Homo sapiens ARX (Homeobox protein ARX)

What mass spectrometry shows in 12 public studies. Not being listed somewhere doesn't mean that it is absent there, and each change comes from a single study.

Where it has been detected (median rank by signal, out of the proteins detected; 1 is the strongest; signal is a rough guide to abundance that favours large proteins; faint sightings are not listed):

- trophectoderm-like cells | #1400 of 8600 (1 study)
- Ewing sarcoma cells | #2300 of 7300 (1 study)
- ventricular zone | #1700 of 2600 (1 study)
- iPSC-derived midbrain dopaminergic neurons | #2700 of 6800 (2 studies, 1200 to 4200)
- pancreatic neuroendocrine neoplasm | #3000 of 7000 (1 study)
- pancreatic islets | #3900 of 6900 (1 study)
- neural progenitor cells | #3700 of 5700 (1 study)

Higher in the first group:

- invasive carcinoma vs FOXJ1-negative epithelium [laser-microdissected epithelial cells from human fallopian tube lesions and high-grade serous carcinoma]: 1.6x (n=6)

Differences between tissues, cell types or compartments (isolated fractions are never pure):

- hSYN1::dTomato+ neurons vs SOX2::EGFP+ progenitors at day 120 [Homo sapiens]: 3.4x lower (n=3)

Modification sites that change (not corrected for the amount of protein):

- K84 acetylation (Q96QS3): MS-275 (3 µM, 24 h) vs untreated [human HAP1 cells]: 1.5x higher (n=3)
- K84 acetylation (Q96QS3): catalytically inactive HDAC3 transgene vs wild type [human HAP1 cells]: 2.5x higher (n=3)
- S67 phosphorylation (Q96QS3): 4 days vs 0 min of differentiation [human pluripotent stem cells differentiating into cerebral organoids]: 11x higher (n=4)
- S67 phosphorylation (Q96QS3): 8 days vs 0 min of differentiation [human pluripotent stem cells differentiating into cerebral organoids]: 16x higher (n=4)
- Y5 and/or S11 phosphorylation (Q96QS3): USP7 inhibitor (2 h) vs untreated [human retinal pigment epithelial cells]: 2x lower (n=3)
- Y5 and/or S11 phosphorylation (Q96QS3): okadaic acid vs untreated [human retinal pigment epithelial cells]: 1.9x lower (n=3)